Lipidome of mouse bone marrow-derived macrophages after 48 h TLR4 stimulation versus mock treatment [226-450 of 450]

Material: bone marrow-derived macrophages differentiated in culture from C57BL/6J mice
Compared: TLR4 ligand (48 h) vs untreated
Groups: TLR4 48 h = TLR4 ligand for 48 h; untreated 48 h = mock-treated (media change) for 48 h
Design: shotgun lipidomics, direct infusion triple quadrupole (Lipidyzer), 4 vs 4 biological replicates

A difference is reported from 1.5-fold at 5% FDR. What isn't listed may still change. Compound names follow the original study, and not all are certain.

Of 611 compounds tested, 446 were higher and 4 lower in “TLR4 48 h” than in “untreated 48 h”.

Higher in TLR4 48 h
name	fold	consistent replicates
TG 20:3_34:1	6.5-fold	4/4
TG 16:1_36:3	6.5-fold	4/4
TG 18:1_37:4	6.5-fold	4/4
TG 16:1_38:5	6.5-fold	4/4
TG 22:5_36:2	6.4-fold	4/4
TG 18:1_37:3	6.3-fold	4/4
TG 18:2_36:2	6.1-fold	4/4
TG 16:1_38:2	6-fold	4/4
TG 17:0_30:0	5.9-fold	4/4
TG 16:1_38:3	5.8-fold	4/4
TG 22:4_36:2	5.8-fold	4/4
TG 20:2_36:2	5.7-fold	4/4
TG 18:1_34:3	5.7-fold	4/4
TG 12:0_34:0	5.7-fold	4/4
CE 24:1	5.6-fold	4/4
TG 17:0_36:3	5.3-fold	4/4
TG 18:2_34:2	5.3-fold	4/4
CE 20:0	5-fold	4/4
TG 20:3_36:2	5-fold	4/4
TG 20:4_38:3	4.9-fold	4/4
TG 20:4_34:2	4.7-fold	4/4
TG 17:0_36:4	4.7-fold	4/4
CE 22:2	4.7-fold	4/4
CE 16:1	4.6-fold	4/4
PC 14:0/14:0	4.5-fold	4/4
TG 16:1_40:6	4.4-fold	4/4
CE 22:5	4.4-fold	4/4
CE 22:6	4.2-fold	4/4
TG 14:1_34:1	4.1-fold	4/4
TG 22:4_34:2	4.1-fold	4/4
DG 20:0_20:0	3.9-fold	4/4
TG 12:0_34:1	3.6-fold	4/4
TG 22:5_36:4	3.6-fold	4/4
PC 16:0/14:1	3.5-fold	4/4
PE 17:0/22:6	3.5-fold	4/4
PE 16:0/20:5	3.4-fold	2/2
PE 17:0/22:5	3.4-fold	4/4
TG 12:0_36:4	3.4-fold	4/4
TG 22:5_36:3	3.4-fold	4/4
PE 17:0/18:2	3.4-fold	4/4
TG 12:0_24:0	3.3-fold	2/2
TG 20:4_38:4	3.3-fold	4/4
PC 16:0/22:6	3.3-fold	4/4
CE 18:2	3.2-fold	4/4
TG 12:0_36:1	3.2-fold	4/4
PE 16:0/14:0	3.2-fold	4/4
CE 24:0	3.1-fold	4/4
PE 17:0/20:3	3.1-fold	4/4
PE 17:0/22:4	3-fold	4/4
PC 16:0/12:0	3-fold	4/4
PC 17:0/18:2	3-fold	4/4
PC 14:0/18:2	2.9-fold	4/4
PC 14:0/20:1	2.9-fold	4/4
DG 18:0_22:6	2.9-fold	4/4
TG 22:5_38:5	2.9-fold	4/4
PE 15:0/22:5	2.9-fold	4/4
PC 16:0/20:5	2.9-fold	4/4
Cer 18:0;O2/16:0	2.8-fold	4/4
TG 12:0_32:1	2.8-fold	4/4
PE 18:0/18:2	2.8-fold	4/4
PE 18:0/22:4	2.8-fold	4/4
CE 20:5	2.8-fold	4/4
PC 14:0/18:1	2.8-fold	4/4
TG 20:4_38:5	2.8-fold	4/4
PC 18:0/20:1	2.7-fold	4/4
PE 17:0/20:4	2.7-fold	4/4
PE 18:0/15:0	2.7-fold	4/4
PC 16:0/20:1	2.7-fold	4/4
PC 17:0/18:1	2.7-fold	4/4
PC 18:0/22:6	2.7-fold	4/4
PE 18:0/17:0	2.6-fold	4/4
TG 14:1_36:2	2.6-fold	4/4
PC 16:0/18:2	2.6-fold	4/4
PE O-18:0/18:2	2.6-fold	4/4
PC 16:0/14:0	2.6-fold	4/4
TG 20:4_36:3	2.6-fold	4/4
PC 16:0/22:1	2.6-fold	4/4
Cer 18:0;O2/24:0	2.6-fold	4/4
CE 18:3	2.6-fold	4/4
PE 16:0/18:2	2.5-fold	4/4
PC 20:0/18:1	2.5-fold	4/4
PE 18:0/22:5	2.5-fold	4/4
PE 14:0/18:1	2.5-fold	4/4
TG 12:0_36:3	2.5-fold	4/4
CE 20:3	2.5-fold	4/4
PE 16:0/17:0	2.5-fold	4/4
PE 17:0/18:1	2.4-fold	4/4
PC 15:0/18:1	2.4-fold	4/4
PE O-18:0/18:1	2.4-fold	4/4
PC 16:0/18:1	2.4-fold	4/4
PC 14:0/20:2	2.4-fold	4/4
PE 14:0/20:4	2.4-fold	4/4
PE 16:0/20:4	2.4-fold	4/4
PE 16:0/22:4	2.4-fold	4/4
PE 18:0/18:1	2.4-fold	4/4
DG 14:0_16:0	2.4-fold	4/4
Cer 18:1;O2/26:1	2.4-fold	4/4
Cer 18:1;O2/24:1	2.3-fold	4/4
PC 16:0/22:5	2.3-fold	4/4
PE 18:0/20:5	2.3-fold	2/2
Cer 18:0;O2/22:0	2.3-fold	4/4
CE 22:4	2.3-fold	4/4
PC 17:0/20:4	2.3-fold	4/4
PC 17:0/16:1	2.3-fold	4/4
TG 18:1_29:1	2.3-fold	4/4
PC 15:0/18:2	2.3-fold	4/4
Cer 18:1;O2/24:0	2.3-fold	4/4
TG 12:0_36:2	2.3-fold	4/4
PC 18:0/18:1	2.3-fold	4/4
PC 18:0/18:2	2.3-fold	4/4
HexCer with a 24:1 acyl chain	2.2-fold	4/4
PE 14:0/18:2	2.2-fold	4/4
PE 16:0/16:0	2.2-fold	4/4
PE 18:0/22:6	2.2-fold	4/4
Cer 18:0;O2/24:1	2.2-fold	4/4
PE P-18:0/18:0	2.2-fold	4/4
PC 18:0/12:0	2.2-fold	4/4
PC 16:0/20:2	2.2-fold	4/4
PC 18:0/18:0	2.2-fold	4/4
PE 18:0/16:1	2.2-fold	4/4
PE 16:0/22:6	2.2-fold	4/4
PE 16:0/22:5	2.2-fold	4/4
TG 12:0_34:2	2.2-fold	4/4
PE 18:0/20:1	2.2-fold	4/4
DG 18:0_18:1	2.1-fold	4/4
PC 16:0/22:4	2.1-fold	4/4
PE 18:0/14:0	2.1-fold	4/4
TG 14:1_36:1	2.1-fold	4/4
PC 15:0/16:1	2.1-fold	4/4
PC 18:1/22:6	2.1-fold	4/4
PE 16:0/20:1	2.1-fold	4/4
PC 18:0/14:0	2.1-fold	4/4
PC 18:0/20:2	2.1-fold	4/4
PE O-18:0/20:5	2.1-fold	2/2
PE 18:0/14:1	2.1-fold	3/3
PE O-16:0/18:0	2-fold	4/4
Cer 18:1;O2/16:0	2-fold	4/4
PC 18:1/20:1	2-fold	4/4
PE 18:0/22:2	2-fold	4/4
DG 16:0_16:0	2-fold	4/4
PE 14:0/16:1	2-fold	4/4
PE 16:0/18:1	2-fold	4/4
PC 18:0/20:5	2-fold	4/4
HexCer 18:1;O2/16:0	2-fold	4/4
PE O-18:0/18:0	2-fold	4/4
DG 16:0_18:0	2-fold	4/4
PE 17:0/16:1	2-fold	4/4
TG 18:2_35:2	2-fold	4/4
PC 14:0/20:3	2-fold	4/4
PE P-18:1/18:2	2-fold	4/4
PC 16:0/20:3	2-fold	4/4
Cer 18:1;O2/18:0	2-fold	4/4
PC 14:0/22:5	1.9-fold	4/4
CE 20:4	1.9-fold	4/4
Cer 18:1;O2/20:0	1.9-fold	4/4
PC 18:0/22:5	1.9-fold	4/4
PC 17:0/20:3	1.9-fold	4/4
PC 16:0/20:4	1.9-fold	4/4
PE 18:0/18:3	1.9-fold	4/4
PE 16:0/20:3	1.9-fold	2/2
PC 20:0/20:4	1.9-fold	4/4
PC 18:0/20:0	1.9-fold	4/4
Hex2Cer 16:0	1.9-fold	4/4
PE 18:0/20:4	1.9-fold	4/4
DG 16:0_22:6	1.9-fold	4/4
PE 18:0/16:0	1.8-fold	4/4
PC 16:0/18:3	1.8-fold	4/4
PE 14:0/22:4	1.8-fold	4/4
PE 16:0/16:1	1.8-fold	4/4
PC 18:0/16:1	1.8-fold	4/4
PC 15:0/20:4	1.8-fold	4/4
Cer 18:1;O2/22:0	1.8-fold	4/4
PC 18:0/22:4	1.8-fold	4/4
PE 18:2/18:2	1.8-fold	4/4
PE P-18:0/18:2	1.8-fold	4/4
PE O-18:0/22:1	1.8-fold	4/4
PE O-18:0/22:6	1.8-fold	4/4
DG 14:0_18:1	1.8-fold	4/4
PE P-18:0/20:1	1.8-fold	4/4
PC 20:0/16:1	1.8-fold	4/4
PE O-18:0/20:1	1.8-fold	4/4
PC 14:0/22:4	1.8-fold	4/4
DG 16:0_20:4	1.8-fold	4/4
PE 15:0/18:1	1.7-fold	4/4
PE P-18:0/22:4	1.7-fold	4/4
TG 20:5_36:2	1.7-fold	4/4
PE 18:0/18:0	1.7-fold	4/4
PC 16:0/18:0	1.7-fold	4/4
PC 14:0/20:4	1.7-fold	4/4
PC 18:2/20:1	1.7-fold	4/4
PC 14:0/16:1	1.7-fold	4/4
Cer 18:1;O2/22:1	1.7-fold	4/4
PC 16:0/16:1	1.7-fold	4/4
PE O-18:0/16:1	1.7-fold	4/4
HexCer with a 24:0 acyl chain	1.7-fold	4/4
PE P-18:2/18:2	1.7-fold	4/4
FA 14:0	1.7-fold	4/4
TG 20:4_36:4	1.7-fold	4/4
PE 18:2/20:1	1.7-fold	4/4
PE 18:0/20:2	1.6-fold	4/4
PE O-18:0/22:4	1.6-fold	4/4
PE O-16:0/18:2	1.6-fold	4/4
PE P-18:0/18:1	1.6-fold	4/4
DG 16:0_22:5	1.6-fold	2/2
PE 18:0/20:3	1.6-fold	2/2
Hex2Cer 24:1	1.6-fold	4/4
PE P-18:0/22:6	1.6-fold	4/4
FA 22:1	1.6-fold	4/4
Cer 18:1;O2/14:0	1.6-fold	4/4
FA 18:4	1.6-fold	4/4
PE 18:2/14:1	1.6-fold	4/4
DG 16:1_18:0	1.6-fold	4/4
FA 12:0	1.6-fold	4/4
PC 18:0/18:3	1.6-fold	3/3
PE P-16:0/18:2	1.5-fold	4/4
PC 18:1/18:1	1.5-fold	4/4
PE O-18:0/20:4	1.5-fold	4/4
PE 16:0/20:2	1.5-fold	4/4
FA 17:0	1.5-fold	4/4
PE O-16:0/16:0	1.5-fold	4/4
PE O-18:0/20:2	1.5-fold	4/4
FA 14:1	1.5-fold	4/4
PE 18:1/22:4	1.5-fold	4/4
PE 18:1/18:2	1.5-fold	4/4
FA 15:0	1.5-fold	4/4